Plasmodium falciparum PF3D7_0505900 (Mediator of RNA polymerase II transcription subunit 11, putative)

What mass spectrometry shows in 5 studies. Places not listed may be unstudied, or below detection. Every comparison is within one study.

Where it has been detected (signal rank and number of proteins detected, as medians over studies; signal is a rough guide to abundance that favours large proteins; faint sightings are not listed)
• stage V gametocytes  rank 380 of 2300 (1 study)
• cultured cells  rank 550 of 3800 (2 studies, 190 to 910)
• asexual blood stage (Plasmodium falciparum with Homo sapiens)  rank 1500 of 5900 (1 study)
• gametocytes  rank 1500 of 4300 (1 study)
• cultured cells (Plasmodium falciparum with Homo sapiens)  rank 1500 of 2500 (1 study)